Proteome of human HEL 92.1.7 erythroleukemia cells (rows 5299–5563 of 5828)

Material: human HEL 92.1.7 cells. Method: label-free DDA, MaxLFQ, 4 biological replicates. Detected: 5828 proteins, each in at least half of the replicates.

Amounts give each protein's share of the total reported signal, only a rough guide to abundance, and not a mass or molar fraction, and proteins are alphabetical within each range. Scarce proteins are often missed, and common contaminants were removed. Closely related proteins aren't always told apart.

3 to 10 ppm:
Tyrosine-protein kinase ABL2 (ABL2) [P42684]; Acyl-CoA dehydrogenase family member 10 (ACAD10) [Q6JQN1]; Adenylate cyclase type 7 (ADCY7) [P51828]; Adhesion G protein-coupled receptor E5 (ADGRE5) [P48960]; Arf-GAP with GTPase, ANK repeat and PH domain-containing protein 3 (AGAP3) [Q96P47]; Protein argonaute-3 (AGO3) [Q9H9G7]; 1-acyl-sn-glycerol-3-phosphate acyltransferase gamma (AGPAT3) [Q9NRZ7]; A-kinase anchor protein 10, mitochondrial (AKAP10) [O43572]; Anaphase-promoting complex subunit 16 (ANAPC16) [Q96DE5]; AP-1 complex subunit gamma-like 2 (AP1G2) [O75843]; AP-5 complex subunit zeta-1 (AP5Z1) [O43299]; DNA dC->dU-editing enzyme APOBEC-3F (APOBEC3F) [Q8IUX4].
Apolipoprotein L3 (APOL3) [O95236]; Activating transcription factor 7-interacting protein 1 (ATF7IP) [Q6VMQ6]; Ubiquitin-like protein ATG12 (ATG12) [O94817]; Atrophin-1 (ATN1) [P54259]; Ataxin-3 (ATXN3) [P54252]; Ataxin-7-like protein 3B (ATXN7L3B) [Q96GX2]; Beta-1,3-galactosyltransferase 6 (B3GALT6) [Q96L58]; Beta-1,4-galactosyltransferase 1 (B4GALT1) [P15291]; Bridge-like lipid transfer protein family member 3B (BLTP3B) [A0JNW5]; BLOC-1-related complex subunit 5 (BORCS5) [Q969J3]; BLOC-1-related complex subunit 6 (BORCS6) [Q96GS4]; Serine hydrolase BPHL (BPHL) [Q86WA6].
Bromodomain-containing protein 9 (BRD9) [Q9H8M2]; Uncharacterized protein C15orf39 (C15orf39) [Q6ZRI6]; UPF0711 protein C18orf21 (C18orf21) [Q32NC0]; Uncharacterized protein C1orf122 (C1orf122) [Q6ZSJ8]; UPF0538 protein C2orf76 (C2orf76) [Q3KRA6]; Calcineurin-binding protein cabin-1 (CABIN1) [Q9Y6J0]; Calcium-binding and coiled-coil domain-containing protein 2 (CALCOCO2) [Q13137]; Calcium/calmodulin-dependent protein kinase type 1 (CAMK1) [Q14012]; Caspase recruitment domain-containing protein 19 (CARD19) [Q96LW7]; Caspase-9 (CASP9) [P55211]; Chromobox protein homolog 8 (CBX8) [Q9HC52]; Coiled-coil domain-containing protein 158 (CCDC158) [Q5M9N0].
Coiled-coil domain-containing protein 77 (CCDC77) [Q9BR77]; G1/S-specific cyclin-D3 (CCND3) [P30281]; CD99 antigen (CD99) [P14209]; Anaphase-promoting complex subunit CDC26 (CDC26) [Q8NHZ8]; Cell division cycle-associated protein 3 (CDCA3) [Q99618]; Cyclin-dependent kinase 17 (CDK17) [Q00537]; Centromere protein H (CENPH) [Q9H3R5]; Centrosomal protein of 135 kDa (CEP135) [Q66GS9]; Chromodomain-helicase-DNA-binding protein 9 (CHD9) [Q3L8U1]; Choline kinase alpha (CHKA) [P35790]; Cyclin-dependent kinase 2-interacting protein (CINP) [Q9BW66]; Protein CLEC16A (CLEC16A) [Q2KHT3].
Consortin (CNST) [Q6PJW8]; COMM domain-containing protein 7 (COMMD7) [Q86VX2]; Cysteine-rich PDZ-binding protein (CRIPT) [Q9P021]; Cytochrome b-245 chaperone 1 (CYBC1) [Q9BQA9]; Dystroglycan 1 (DAG1) [Q14118]; Dephospho-CoA kinase domain-containing protein (DCAKD) [Q8WVC6]; DNA damage-binding protein 2 (DDB2) [Q92466]; Dehydrogenase/reductase SDR family member 1 (DHRS1) [Q96LJ7]; Probable ATP-dependent RNA helicase DHX34 (DHX34) [Q14147]; DmX-like protein 1 (DMXL1) [Q9Y485]; Protein DOP1B (DOP1B) [Q9Y3R5]; 2-(3-amino-3-carboxypropyl)histidine synthase subunit 2 (DPH2) [Q9BQC3].
Denticleless protein homolog (DTL) [Q9NZJ0]; tRNA-uridine aminocarboxypropyltransferase 1 (DTWD1) [Q8N5C7]; EEF1A lysine methyltransferase 2 (EEF1AKMT2) [Q5JPI9]; Eukaryotic translation initiation factor 4E-binding protein 2 (EIF4EBP2) [Q13542]; Endosome-lysosome associated apoptosis and autophagy regulator family member 2 (ELAPOR2) [H7C2N5]; ETS-related transcription factor Elf-2 (ELF2) [Q15723]; Protein 4.2 (EPB42) [P16452]; Mammalian ependymin-related protein 1 (EPDR1) [Q9UM22]; Exonuclease 3'-5' domain-containing protein 2 (EXD2) [Q9NVH0]; Exocyst complex component 3-like protein 2 (EXOC3L2) [Q2M3D2]; Fatty acid desaturase 3 (FADS3) [Q9Y5Q0]; Serine protease FAM111A (FAM111A) [Q96PZ2].
Protein FAM133B (FAM133B/FAM133A) [Q5BKY9]; Probable fibrosin-1 (FBRS) [Q9HAH7]; F-box/LRR-repeat protein 20 (FBXL20) [Q96IG2]; F-box only protein 4 (FBXO4) [Q9UKT5]; F-box only protein 42 (FBXO42) [Q6P3S6]; Focadhesin (FOCAD) [Q5VW36]; Forkhead box protein P1 (FOXP1) [Q9H334]; FERM domain-containing protein 3 (FRMD3) [A2A2Y4]; N-acetylgalactosamine-6-sulfatase (GALNS) [P34059]; Polypeptide N-acetylgalactosaminyltransferase 6 (GALNT6) [Q8NCL4]; Galactose-1-phosphate uridylyltransferase (GALT) [P07902]; 2-amino-3-ketobutyrate coenzyme A ligase, mitochondrial (GCAT) [O75600].
GTP cyclohydrolase 1 feedback regulatory protein (GCHFR) [P30047]; Ganglioside-induced differentiation-associated protein 1 (GDAP1) [Q8TB36]; Gem-associated protein 8 (GEMIN8) [Q9NWZ8]; FAD-linked sulfhydryl oxidase ALR (GFER) [P55789]; Glucose-induced degradation protein 4 homolog (GID4) [Q8IVV7]; D-glucuronyl C5-epimerase (GLCE) [O94923]; GEM-interacting protein (GMIP) [Q9P107]; Guanine nucleotide-binding protein subunit alpha-15 (GNA15) [P30679]; Vasculin-like protein 1 (GPBP1L1) [Q9HC44]; GPN-loop GTPase 3 (GPN3) [Q9UHW5]; Golgi pH regulator B (GPR89B/GPR89A) [P0CG08]; Alanine aminotransferase 2 (GPT2) [Q8TD30].
General transcription factor IIH subunit 5 (GTF2H5) [Q6ZYL4]; Transcription factor IIIA (GTF3A) [Q92664]; GTP-binding protein 2 (GTPBP2) [Q9BX10]; Glycophorin-A (GYPA) [P02724]; HAUS augmin-like complex subunit 2 (HAUS2) [Q9NVX0]; HAUS augmin-like complex subunit 5 (HAUS5) [O94927]; HEAT repeat-containing protein 6 (HEATR6) [Q6AI08]; HMG domain-containing protein 4 (HMGXB4) [Q9UGU5]; Inhibitor of Bruton tyrosine kinase (IBTK) [Q9P2D0]; Intercellular adhesion molecule 1 (ICAM1) [P05362]; Zinc finger protein Aiolos (IKZF3) [Q9UKT9]; Pro-interleukin-16 (IL16) [Q14005].
SOSS complex subunit C (INIP) [Q9NRY2]; Integrator complex subunit 15 (INTS15) [Q96N11]; Inositol hexakisphosphate kinase 1 (IP6K1) [Q92551]; Probable E3 ubiquitin-protein ligase IRF2BPL (IRF2BPL) [Q9H1B7]; Inositol 1,4,5-trisphosphate-gated calcium channel ITPR3 (ITPR3) [Q14573]; Transcription factor JunD (JUND) [P17535]; Histone acetyltransferase KAT5 (KAT5) [Q92993]; Histone acetyltransferase KAT6A (KAT6A) [Q92794]; BTB/POZ domain-containing protein KCTD5 (KCTD5) [Q9NXV2]; Lysine-specific histone demethylase 2 (KDM1B) [Q8NB78]; Lysine-specific demethylase 4C (KDM4C) [Q9H3R0]; Krev interaction trapped protein 1 (KRIT1) [O00522].
Kynurenine--oxoglutarate transaminase 1 (KYAT1) [Q16773]; Low-density lipoprotein receptor (LDLR) [P01130]; LETM1 domain-containing protein 1 (LETMD1) [Q6P1Q0]; Lethal(2) giant larvae protein homolog 1 (LLGL1) [Q15334]; Volume-regulated anion channel subunit LRRC8C (LRRC8C) [Q8TDW0]; MAD2L1-binding protein (MAD2L1BP) [Q15013]; Mannosyl-oligosaccharide 1,2-alpha-mannosidase IB (MAN1A2) [O60476]; Endoplasmic reticulum mannosyl-oligosaccharide 1,2-alpha-mannosidase (MAN1B1) [Q9UKM7]; Mitogen-activated protein kinase 8 (MAPK8/MAPK10) [P45983]; Methyl-CpG-binding domain protein 4 (MBD4) [O95243]; Muscleblind-like protein 3 (MBNL3) [Q9NUK0]; Methylmalonyl-CoA epimerase, mitochondrial (MCEE) [Q96PE7].
Male-enhanced antigen 1 (MEA1) [Q16626]; 12S rRNA N(4)-cytidine methyltransferase METTL15 (METTL15) [A6NJ78]; RNA-binding protein MEX3B (MEX3B) [Q6ZN04]; Methylated-DNA--protein-cysteine methyltransferase (MGMT) [P16455]; E3 ubiquitin-protein ligase MGRN1 (MGRN1) [O60291]; Thrombopoietin receptor (MPL) [P40238]; Large ribosomal subunit protein bL21m (MRPL21) [Q7Z2W9]; Large ribosomal subunit protein bL33m (MRPL33) [O75394]; Male-specific lethal 1 homolog (MSL1) [Q68DK7]; Methylsterol monooxygenase 1 (MSMO1) [Q15800]; Cytochrome b (MT-CYB) [P00156]; Metastasis-associated protein MTA3 (MTA3) [Q9BTC8].
Phosphatidylinositol-3,5-bisphosphate 3-phosphatase MTMR2 (MTMR2) [Q13614]; Phosphatidylinositol-3,5-bisphosphate 3-phosphatase MTMR3 (MTMR3) [Q13615]; 5-taurinomethyluridine-[tRNA] synthase subunit MTO1, mitochondrial (MTO1) [Q9Y2Z2]; Mitochondrial ubiquitin ligase activator of NFKB 1 (MUL1) [Q969V5]; Adenine DNA glycosylase (MUTYH) [Q9UIF7]; Myc proto-oncogene protein (MYC) [P01106]; Myosin regulatory light polypeptide 9 (MYL9) [P24844]; N-alpha-acetyltransferase 38, NatC auxiliary subunit (NAA38) [Q9BRA0]; N-alpha-acetyltransferase 80 (NAA80) [Q93015]; Alpha-N-acetylglucosaminidase (NAGLU) [P54802]; Natural cytotoxicity triggering receptor 3 ligand 1 (NCR3LG1) [Q68D85]; Protein NDRG2 (NDRG2) [Q9UN36].
Sialidase-1 (NEU1) [Q99519]; Merlin (NF2) [P35240]; Nuclear transcription factor Y subunit alpha (NFYA) [P23511]; Protein N-terminal glutamine amidohydrolase (NTAQ1) [Q96HA8]; Metalloendopeptidase OMA1, mitochondrial (OMA1) [Q96E52]; Oxysterol-binding protein-related protein 2 (OSBPL2) [Q9H1P3]; [Pyruvate dehydrogenase (acetyl-transferring)] kinase isozyme 3, mitochondrial (PDK3) [Q15120]; [Pyruvate dehydrogenase [acetyl-transferring]]-phosphatase 1, mitochondrial (PDP1) [Q9P0J1]; PDZ domain-containing protein 11 (PDZD11) [Q5EBL8]; Phosphatidylinositol 4-phosphate 3-kinase C2 domain-containing subunit alpha (PIK3C2A) [O00443]; Homeobox protein PKNOX1 (PKNOX1) [P55347]; Lysosomal phospholipase A and acyltransferase (PLA2G15) [Q8NCC3].
1-phosphatidylinositol 4,5-bisphosphate phosphodiesterase gamma-1 (PLCG1) [P19174]; Plexin-B2 (PLXNB2) [O15031]; GDP-fucose protein O-fucosyltransferase 2 (POFUT2) [Q9Y2G5]; DNA-directed RNA polymerases I, II, and III subunit RPABC4 (POLR2K) [P53803]; Proline-rich protein 3 (PRR3) [P79522]; Protein prenyltransferase alpha subunit repeat-containing protein 1 (PTAR1) [Q7Z6K3]; Protein preY, mitochondrial (PYURF) [Q96I23]; Sulfhydryl oxidase 2 (QSOX2) [Q6ZRP7]; Guanine nucleotide exchange factor MSS4 (RABIF) [P47224]; Ras-related C3 botulinum toxin substrate 3 (RAC3) [P60763]; Ran guanine nucleotide release factor (RANGRF) [Q9HD47]; Ribonucleoprotein PTB-binding 2 (RAVER2) [Q9HCJ3].
Reticulocalbin-3 (RCN3) [Q96D15]; Retinol dehydrogenase 10 (RDH10) [Q8IZV5]; Regulatory factor X-associated protein (RFXAP) [O00287]; E3 ubiquitin-protein ligase RNF25 (RNF25) [Q96BH1]; RNA-binding region-containing protein 3 (RNPC3) [Q96LT9]; Myotubularin-related protein 5 (SBF1) [O95248]; Sodium channel modifier 1 (SCNM1) [Q9BWG6]; Protein-associating with the carboxyl-terminal domain of ezrin (SCYL3) [Q8IZE3]; Semaphorin-4D (SEMA4D) [Q92854]; Sentrin-specific protease 7 (SENP7) [Q9BQF6]; O-phosphoseryl-tRNA(Sec) selenium transferase (SEPSECS) [Q9HD40]; SIN3-HDAC complex-associated factor (SINHCAF) [Q9NP50].
NAD-dependent protein deacylase sirtuin-5, mitochondrial (SIRT5) [Q9NXA8]; Sodium-dependent phosphate transporter 2 (SLC20A2) [Q08357]; Mitochondrial glutathione transporter SLC25A40 (SLC25A40) [Q8TBP6]; Solute carrier family 38 member 10 (SLC38A10) [Q9HBR0]; Sodium-dependent neutral amino acid transporter B(0)AT1 (SLC6A19) [Q695T7]; Sorting nexin-18 (SNX18) [Q96RF0]; Cytospin-A (SPECC1L) [Q69YQ0]; SPRY domain-containing protein 3 (SPRYD3) [Q8NCJ5]; STE20/SPS1-related proline-alanine-rich protein kinase (STK39) [Q9UEW8]; Sin3 histone deacetylase corepressor complex component SDS3 (SUDS3) [Q9H7L9]; Small VCP/p97-interacting protein (SVIP) [Q8NHG7]; Nesprin-3 (SYNE3) [Q6ZMZ3].
Synaptojanin-1 (SYNJ1) [O43426]; Transcription initiation factor TFIID subunit 1 (TAF1) [P21675]; TAF6-like RNA polymerase II p300/CBP-associated factor-associated factor 65 kDa subunit 6L (TAF6L) [Q9Y6J9]; TBC1 domain family member 17 (TBC1D17) [Q9HA65]; TBC1 domain family member 22B (TBC1D22B) [Q9NU19]; TBC1 domain family member 9B (TBC1D9B) [Q66K14]; Transcription elongation factor, mitochondrial (TEFM) [Q96QE5]; TCF3 fusion partner (TFPT) [P0C1Z6]; TM2 domain-containing protein 3 (TM2D3) [Q9BRN9]; Transmembrane protein 161A (TMEM161A) [Q9NX61]; Membralin (TMEM259) [Q4ZIN3]; TOM1-like protein 1 (TOM1L1) [O75674].
Torsin-4A (TOR4A) [Q9NXH8]; Triple functional domain protein (TRIO) [O75962]; tRNA selenocysteine 1-associated protein 1 (TRNAU1AP) [Q9NX07]; Gamma-tubulin complex component 6 (TUBGCP6) [Q96RT7]; Thioredoxin-like protein 4B (TXNL4B) [Q9NX01]; Ubinuclein-1 (UBN1) [Q9NPG3]; Uridine-cytidine kinase-like 1 (UCKL1) [Q9NWZ5]; Ubiquinol-cytochrome c reductase complex assembly factor 4 (UQCC4) [Q4G0I0]; Ubiquitin-related modifier 1 (URM1) [Q9BTM9]; Ubiquitin carboxyl-terminal hydrolase 28 (USP28) [Q96RU2]; Utrophin (UTRN) [P46939]; Vesicle transport through interaction with t-SNAREs homolog 1A (VTI1A) [Q96AJ9].
WD repeat-containing protein 13 (WDR13) [Q9H1Z4]; WD repeat-containing protein 62 (WDR62) [O43379]; WD repeat domain phosphoinositide-interacting protein 1 (WIPI1) [Q5MNZ9]; YEATS domain-containing protein 2 (YEATS2) [Q9ULM3]; Protein yippee-like 5 (YPEL5) [P62699]; Zinc finger and BTB domain-containing protein 17 (ZBTB17) [Q13105]; Transcriptional regulator Kaiso (ZBTB33) [Q86T24]; Zinc finger and BTB domain-containing protein 40 (ZBTB40) [Q9NUA8]; Zinc finger and BTB domain-containing protein 7B (ZBTB7B) [O15156]; rRNA N(6)-adenosine-methyltransferase ZCCHC4 (ZCCHC4) [Q9H5U6]; Zinc finger FYVE domain-containing protein 1 (ZFYVE1) [Q9HBF4]; Zinc finger protein 184 (ZNF184) [Q99676].
Zinc finger protein 22 (ZNF22) [P17026]; Zinc finger protein 292 (ZNF292) [O60281]; Zinc finger protein 324A (ZNF324/ZNF324B) [O75467]; Zinc finger protein 516 (ZNF516) [Q92618]; Zinc finger protein 740 (ZNF740) [Q8NDX6]; Zinc finger protein 8 (ZNF8) [P17098]; ZZ-type zinc finger-containing protein 3 (ZZZ3) [Q8IYH5].

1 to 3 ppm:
Acyl-coenzyme A thioesterase 8 (ACOT8) [O14734]; Anaphase-promoting complex subunit 10 (ANAPC10) [Q9UM13]; Ankyrin repeat domain-containing protein 54 (ANKRD54) [Q6NXT1]; Rho GTPase-activating protein 11A (ARHGAP11A) [Q6P4F7]; Ceramide synthase 5 (CERS5) [Q8N5B7]; Protein kintoun (DNAAF2) [Q9NVR5]; F-box/LRR-repeat protein 15 (FBXL15) [Q9H469]; Fidgetin-like protein 1 (FIGNL1) [Q6PIW4]; Polypeptide N-acetylgalactosaminyltransferase 3 (GALNT3) [Q14435]; Melanotransferrin (MELTF) [P08582]; Migration and invasion enhancer 1 (MIEN1) [Q9BRT3]; Mitochondrial fission regulator 2 (MTFR2) [Q6P444]; PRKR-interacting protein 1 (PRKRIP1) [Q9H875]; Protein arginine N-methyltransferase 9 (PRMT9) [Q6P2P2]; Tumor protein p63-regulated gene 1-like protein (TPRG1L) [Q5T0D9]; Zinc finger protein RFP (TRIM27) [P14373]; Tetratricopeptide repeat protein 33 (TTC33) [Q6PID6]; S-adenosyl-L-methionine-dependent tRNA 4-demethylwyosine synthase TYW1 (TYW1/TYW1B) [Q9NV66].